Title: Pleurotus ostreatus NMO domain-containing protein (PLEOSDRAFT_1087944)

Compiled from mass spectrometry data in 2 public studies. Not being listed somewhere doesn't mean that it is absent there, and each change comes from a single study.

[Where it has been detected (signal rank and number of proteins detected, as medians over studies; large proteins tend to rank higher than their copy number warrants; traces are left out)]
cultured cells | #1900 of 3900 (1 study)

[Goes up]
Pleurotus ostreatus mycelium grown in submerged culture | xylose only vs glucose only as carbon source | 4.1-fold (n=2)
Pleurotus ostreatus mycelium grown in submerged culture | 30% glucose/70% xylose vs glucose only as carbon source | 1.9-fold (n=2)